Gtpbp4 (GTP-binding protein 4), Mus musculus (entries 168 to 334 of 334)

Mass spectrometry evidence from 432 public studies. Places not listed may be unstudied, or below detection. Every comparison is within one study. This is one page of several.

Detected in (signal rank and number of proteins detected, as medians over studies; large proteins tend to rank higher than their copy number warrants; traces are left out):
• large intestine: #3000 of 7300 (1 study)
• back skin: #2100 of 3600 (1 study)
• podocytes: #2600 of 5500 (2 studies, 1700 to 3600)
• nucleus pulposus: #2300 of 4300 (1 study)
• alveolar macrophages: #2300 of 4000 (1 study)
• distal colon: #2800 of 6000 (1 study)
• iKras PDAC cells: #2600 of 5100 (1 study)
• retina: #2500 of 4600 (8 studies, middle half 1600 to 3000)
• liver-recruited macrophages: #2500 of 4600 (1 study)
• peritoneal mast cells: #2500 of 4700 (1 study)
• cardiomyocytes: #2800 of 5800 (2 studies, 2600 to 3000)
• gonadal white adipocytes: #3200 of 7600 (1 study)
• proximal colon: #2900 of 5900 (1 study)
• epididymal white adipose tissue: #2600 of 4800 (1 study)
• jejunum: #2800 of 5400 (3 studies, 1800 to 3000)
• ovary: #3200 of 6900 (2 studies, 2400 to 3900)
• Hoxb8-derived neutrophils: #2400 of 3900 (1 study)
• stomach: #3400 of 7700 (3 studies, 2800 to 3700)
• brown adipose tissue: #2600 of 4700 (3 studies, 2500 to 3000)
• striatum: #3600 of 8800 (1 study)
• kidney tubules: #3000 of 6100 (2 studies, 3000 to 3100)
• primary neurons: #3700 of 9200 (1 study)
• liver: #3100 of 6100 (34 studies, middle half 2400 to 3700)
• alveolar type 2 cells: #2400 of 3700 (1 study)
• pancreatic cancer cells: #3400 of 7100 (1 study)
• blood myeloid cells: #3100 of 6000 (1 study)
• heart: #3100 of 5900 (6 studies, 1800 to 4700)
• testis: #3600 of 7800 (4 studies, 1400 to 5400)
• fetal liver HSPCs: #2500 of 3800 (1 study)
• dorsal root ganglion: #3900 of 8800 (2 studies, 3800 to 3900)
• liver sinusoidal endothelial cells: #3300 of 6500 (1 study)
• microglia: #3300 of 6100 (8 studies, middle half 1900 to 3700)
• late 2-cell embryo: #3000 of 5200 (2 studies, 2700 to 3300)
• thoracic aorta: #3700 of 7900 (1 study)
• intestine: #3900 of 8000 (1 study)
• gonadal adipose tissue: #3600 of 6400 (1 study)
• diaphragm: #3500 of 6100 (1 study)
• heart left ventricle: #3300 of 5100 (1 study)
• calvarial osteoblasts: #3300 of 4800 (1 study)
• skeletal muscle: #3800 of 6500 (3 studies, 2500 to 4400)
• sciatic nerve: #3900 of 6700 (2 studies, 3700 to 4100)
• pancreatic islets: #4100 of 7200 (4 studies, 3100 to 5100)
• lung fibroblasts: #4100 of 7100 (1 study)
• cerebral cortex: #4500 of 8600 (1 study)
• adipose tissue: #4000 of 6500 (1 study)
• astrocytes: #4200 of 6800 (2 studies, 3700 to 4800)
• subcutaneous white adipose tissue: #4400 of 7100 (2 studies, 3700 to 5100)
• brain: #4500 of 7400 (9 studies, middle half 4300 to 5000)
• thalamus: #5200 of 8800 (1 study)
• hippocampus: #5100 of 7900 (2 studies, 5000 to 5100)
• hippocampal neurons: #5000 of 7300 (2 studies, 4600 to 5400)

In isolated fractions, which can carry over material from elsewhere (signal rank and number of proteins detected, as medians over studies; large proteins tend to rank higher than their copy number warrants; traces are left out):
• pluripotent stem cells, chromatin: #120 of 5600 (1 study)
• embryonic stem cells, mitotic chromosomes: #130 of 3100 (1 study)
• embryonic stem cells, chromatin: #150 of 3400 (6 studies, 39 to 280)
• embryonic stem cells, nucleus: #210 of 4900 (2 studies, 180 to 240)
• testis, 80S ribosomes: #130 of 1400 (1 study)
• neocortex, 80S ribosomes: #170 of 2200 (1 study)
• early differentiated embryonic stem cells, chromatin: #250 of 4200 (1 study)
• epiblast stem cells, chromatin: #250 of 4000 (1 study)
• leptotene/zygotene spermatocytes, chromatin: #160 of 1700 (1 study)
• neocortex, polysomes: #260 of 2000 (1 study)
• liver, pericentric heterochromatin: #320 of 2100 (1 study)
• forebrain excitatory neurons, nucleus: #370 of 2100 (1 study)
• mesothelial cells, membranes: #680 of 6000 (1 study)
• liver, nucleus: #510 of 2800 (1 study)
• embryonic stem cells, nuclear extract: #610 of 3800 (1 study)
• Engelbreth-Holm-Swarm sarcoma, extracellular matrix: #450 of 1600 (1 study)
• pachytene/diplotene/diakinesis spermatocytes, chromatin: #540 of 2000 (1 study)
• iKras PDAC cells, RNA-bound proteins (OOPS interface): #650 of 2200 (1 study)
• induced regulatory T cells, cell surface: #690 of 2400 (1 study)
• T-cell blasts, exosomes: #800 of 3100 (1 study)
• hepatic stellate cells, membranes: #920 of 3900 (1 study)
• retina, membranes: #970 of 4200 (1 study)
• small intestinal epithelial cells, membranes: #1300 of 6400 (1 study)
• pancreas, soluble fraction: #1100 of 4000 (1 study)
• stem cells, chromatin: #1200 of 4300 (1 study)
• C2C12 cells, nucleus: #1400 of 5800 (1 study)
• bone marrow, membranes: #1900 of 8500 (1 study)
• bone marrow, cytoplasm: #1900 of 7300 (1 study)

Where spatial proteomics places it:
• nucleus: RAW264.7 cells
• nucleus, non-chromatin: E14TG2a cells

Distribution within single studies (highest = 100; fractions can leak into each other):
• liver 100, kidney 87, brain 50
• blastocyst 100, morula 61, 8-cell embryo 42, 4-cell embryo 19, down to MII oocytes 6
• microglia 100, BV-2 cells 60, cultured microglia 32
• small intestine 100, spleen 98, liver 75, bone marrow 73, down to brain 31
• paw skin 100, dorsal root ganglion 44, sciatic nerve 38, dorsal spinal cord 29
• fractions of 4T1 cells: small extracellular vesicles 100, 2800 g pellet 44, large extracellular vesicles 44, blebbisomes 33

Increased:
• 8-cell embryo vs 4-cell embryo, in mouse oocytes and preimplantation embryos: 2.2x (n=3)
• LPS + IL-4 stimulation vs naive, in primary B cells from mouse lymph nodes, activated in culture: 2.2x (n=3)
• activated vs naive, in primary B cells from mouse lymph nodes: 2.3x (n=3)
• LPS and IL-4 (24 h) vs naive, in CD19+ B cells sorted from lymph nodes of adult C57BL/6 mice: 2x (n=3)
• TLR9 ligand added vs none, in wild-type B cells stimulated with anti-IgM and anti-CD40, in splenic CD23+ B cells from mice, purified and stimulated in vitro: 1.5x (n=4)
• TLR9 ligand added vs none, in Rock1 knockout B cells stimulated with anti-IgM and anti-CD40, in splenic CD23+ B cells from mice, purified and stimulated in vitro: 1.5x (n=4)
• anti-IgM + anti-CD40 (40 h) vs naive, in B cells purified from lymph nodes of adult C57BL/6 mice: 1.5x (n=3)
• blastocyst vs full-grown oocyte, in blastocysts from C57BL/6J female x PWK/PhJ male mice, cultured in vitro from 8-cell embryos vs full-grown oocytes of C57BL/6J female mice: quantified only in Blastocyst (n=2)
• FOXO inhibitor vs none, both under mTOR inhibitor for 2 days, in single pre-implantation mouse embryos: 1.6x (n=5)
• Candida albicans infection (5 days) vs PBS injection, in flow-sorted bone marrow neutrophils of adult mice: 2.2x (n=3)
• CD3/CD28 activation for 24 h vs non-stimulated, empty vector, in primary CD4+ T cells from mice transduced with an empty vector: 1.8x (n=4)
• CD3/CD28 activation for 48 h vs non-stimulated, empty vector, in primary CD4+ T cells from mice transduced with an empty vector: 1.8x (n=4)
• NAE1 knockout vs wild type, in activated CD8+ T cells from mice: 1.8x (n=4)
• Citrobacter rodentium infection (14 days) vs uninfected, in epithelial Dhps-deleted mice, in isolated colonic epithelial cells of mice: 3.2x (n=3)
• wild-type C. rodentium-attached cells (6 dpi) vs uninfected, in EpCAM+ colonic epithelial cells sorted from distal colon of C57BL/6 mice: 1.7x (n=3)
• CRM12 C. rodentium-attached cells (6 dpi) vs uninfected, in EpCAM+ colonic epithelial cells sorted from distal colon of C57BL/6 mice: 1.9x (n=3)
• CYLD-deficient vs wild-type, day 3 of reprogramming, in mouse embryonic fibroblasts and early iPSC colonies during reprogramming with Yamanaka factors: 1.6x (n=3)
• CYLD-deficient vs wild-type, day 4 of reprogramming, in mouse embryonic fibroblasts and early iPSC colonies during reprogramming with Yamanaka factors: 2x (n=3)
• day 3 vs day 0 of reprogramming, wild-type, in mouse embryonic fibroblasts and early iPSC colonies during reprogramming with Yamanaka factors: 1.6x (n=3)
• day 3 vs day 0 of reprogramming, CYLD-deficient, in mouse embryonic fibroblasts and early iPSC colonies during reprogramming with Yamanaka factors: 1.8x (n=3)
• RAPIDASH eluate vs sucrose cushion pellet, in ribosome-associated proteins enriched by RAPIDASH from mouse E14 embryonic stem cells vs ribosome-containing sucrose cushion pellet from mouse E14 embryonic stem cells: 1.8x (n=3)
• wild-type Citrobacter rodentium infection vs uninfected, in intestinal epithelial cells isolated from the colon of mice: 2.1x (n=2)
• late 2-cell embryo vs late 1-cell embryo, in mouse oocytes and preimplantation embryos: 1.6x (n=3)
• liver-specific Lonp1 knockout vs wild type, in liver of mice: 2x (n=3)
• 24 h activation with anti-CD3/CD28 vs resting, young mice, in naive CD4+ T cells purified from spleens of mice: 1.8x (n=3)
• cycloheximide vs control, in mouse NIH/3T3 fibroblasts: 2x (n=4)
• Mov10l1 conditional knockout vs littermate control, in testes of adult mice: 1.8x (n=5)

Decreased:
• quizartinib (24 h) vs untreated, in mouse Ba/F3 cells expressing FLT3-ITD with the insertion in the juxtamembrane domain: 1.6x (n=4)
• quizartinib (24 h) vs untreated, in mouse Ba/F3 cells expressing FLT3-ITD with the insertion in the tyrosine kinase domain: 1.5x (n=4)
• 4 weeks vs 1 week of age, in brain of C57BL/6J mice: 2.2x (n=9)
• C. rodentium-attached vs non-attached cells, wild-type infection at 6 dpi, in EpCAM+ colonic epithelial cells sorted from distal colon of C57BL/6 mice: 1.8x (n=3)
• C. rodentium-attached vs non-attached cells, CRM12 infection at 6 dpi, in EpCAM+ colonic epithelial cells sorted from distal colon of C57BL/6 mice: 1.4x (n=3)
• 2i + LIF medium vs serum + LIF medium, in chromatin purified by SPACE from 46C mouse embryonic stem cells: 1.8x (n=2)
• 50 nM rapamycin (40 h) vs DMSO in Ctu1 knockout cells, in mouse EPP2 pancreatic cancer cells with doxycycline-induced Cas9: 1.6x (n=5)
• 50 nM rapamycin (40 h) vs DMSO in Elp3 knockout cells, in mouse EPP2 pancreatic cancer cells with doxycycline-induced Cas9: 1.6x (n=5)
• day 4 neutrophils vs day 0 progenitors, control cells, in neutrophils differentiated from mouse Hoxb8 cells for 4 days vs mouse Hoxb8 cell-derived progenitors, before differentiation: 2.8x (n=3)
• high-fat diet-induced obesity vs chow-fed control, in inguinal white adipose tissue of adult male C57BL/6J mice: 2.5x (n=5)
• differentiated enterocyte-like state (Wnt inhibition with IWP-2) vs crypt-like state (Wnt stimulation with CHIR99021), in mini-gut organoids grown from mouse Lgr5+ intestinal stem cells in Matrigel: 2.2x (n=3)
• differentiated (Wnt inhibition, IWP-2) vs crypt-like (Wnt stimulation, CHIR99021), in mini-gut organoids grown in Matrigel from mouse Lgr5+ intestinal stem cells: 2.2x (n=3)
• 4 weeks vs 1 week of age, in kidney of C57BL/6J mice: 1.5x (n=10)
• ethanol vs untreated, in wild-type cells, in mouse kidney medullary (KM) cells: 1.7x (n=3)
• 450 mOsm/l medium vs 350 mOsm/l control, both at 37 °C, in quiescent primary lung fibroblasts from mice, grown to confluence in culture: 1.5x (n=2)
• lorlatinib vs DMSO, in mouse lung tumor-derived cells expressing Eml4-Alk variant 3: 2.3x (n=4)
• poly(I:C) (10 µg/ml, 24 h) vs untrained, in macrophages differentiated in culture from mouse Hoxb8 progenitors with M-CSF: 1.6x (n=4)
• IgE and IL-4 vs untreated, in cultured primary mouse mast cells: 1.6x (n=4)
• day 21 vs day 7 of osteogenic differentiation, in matrix vesicles isolated from extracellular matrix of MC3T3-E1 mouse osteoblast cultures: 1.5x (n=3)
• E15.5 vs E14, in neocortex lysate of CD-1 mice: 2.2x (n=3)
• postnatal day 5 vs day 2, in oocytes isolated from mouse ovaries: 1.9x (n=6)
• postnatal day 15 vs day 10, in oocytes isolated from mouse ovaries: 3x (n=6)
• round spermatids vs late diplotene spermatocytes, in sorted male germ cells from mouse testis: 1.6x (n=3)

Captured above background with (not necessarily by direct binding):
• FUS pull-down vs control pull-down, in affinity pull-downs from cultured mouse cells: 7.8x (n=4)
• flow-sorted mitotic chromosomes vs mitotic lysate pellet, in mitotic lysate pellet of metaphase-arrested mouse E14Tg2a embryonic stem cells: 4.1x (n=3)
• EU-labelled vs no-EU control, 0 h of NANOG degradation, in EU-RNA click-chemistry pull-downs from mouse embryonic stem cells: 5.5x (n=3)
• EU-labelled vs no-EU control, 2 h of NANOG degradation, in EU-RNA click-chemistry pull-downs from mouse embryonic stem cells: 5x (n=3)
• EU-labelled vs no-EU control, 6 h of NANOG degradation, in EU-RNA click-chemistry pull-downs from mouse embryonic stem cells: 5x (n=3)
• KLF5 antibody pull-down vs IgG control, in anti-KLF5 and control IgG immunoprecipitations from mouse E14 embryonic stem cells: quantified only in ESC KLF5 (n=3)
• HA ribosome pull-down vs control without HA, sham surgery, in TRAP eluates from hearts of RiboTag mice: 32x (n=4)
• HA ribosome pull-down vs control without HA, after transverse aortic constriction, in TRAP eluates from hearts of RiboTag mice: 25x (n=4)
• hydroxylamine-treated vs no-hydroxylamine control, untreated cells, in acyl-biotin exchange pull-downs from immortalized mouse bone marrow-derived macrophages: 2.7x (n=3)
• MCM2-TurboID pull-down vs control, in streptavidin pull-downs of biotinylated proteins from S-phase synchronized mouse NIH3T3 cells: 4.3x (n=2)
• POLE3-TurboID pull-down vs control, in streptavidin pull-downs of biotinylated proteins from S-phase synchronized mouse NIH3T3 cells: 14x (n=2)
• POLE4-TurboID pull-down vs control, in streptavidin pull-downs of biotinylated proteins from S-phase synchronized mouse NIH3T3 cells: 4.5x (n=2)
• FLAG-Trnp1 pull-down vs untagged Trnp1 control, in anti-FLAG pull-downs from nuclear extracts of mouse P19 cells expressing Trnp1: 2.1x (n=3)
• EED pull-down from wild-type vs Eed knockout cells, in anti-EED pull-downs from mouse trophoblast stem cells: 5.3x (n=3)

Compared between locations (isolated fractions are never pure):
• brain capillary fraction vs whole brain lysate, in Mus musculus: 2.7x higher (n=4)
• dorsal spinal cord vs dorsal root ganglia, in Mus musculus: 1.5x lower (n=6)
• villi vs crypts, both pair-fed, in Mus musculus: 2.1x lower (n=7)
• kidney vs brain, in Mus musculus: 1.7x higher (n=2)
• kidney vs liver, ZT4, in Mus musculus nuclear extract: 3.5x lower (n=3)
• liver vs brain, in Mus musculus: 2x higher (n=2)
• liver vs brain, in Mus musculus: 1.6x higher (n=2)
• lung vs liver, ZT7, in Mus musculus nuclear extract: 3.3x lower (n=3)
• sorted mast cells vs total peritoneal exudate cells, in Mus musculus: 1.9x lower (n=6)
• pDC vs cDC1, in Mus musculus: 1.6x lower (n=4)
• pDC vs cDC2, in Mus musculus: 1.6x lower (n=4)
• outer nuclear layer vs photoreceptor segments, in control mice, in Mus musculus: 8.1x higher (n=6)
• TIS vs parental cell lysate, in Mus musculus T-cell blasts: 48x lower (n=3)
• exosomes vs parental cell lysate, in Mus musculus T-cell blasts: 2.1x lower (n=3)

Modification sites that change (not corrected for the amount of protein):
• S422 phosphorylation (Q99ME9): human ULK1 re-expression vs vector control, both starved in HBSS, in ULK1/ULK2 double knockout mouse embryonic fibroblasts: 15x higher (n=5)
• S558 phosphorylation (Q99ME9): 72 h of epiblast-like cell induction vs untreated, in mouse embryonic stem cells (E14TG2a) differentiated towards epiblast-like cells: 5.9x higher (n=4)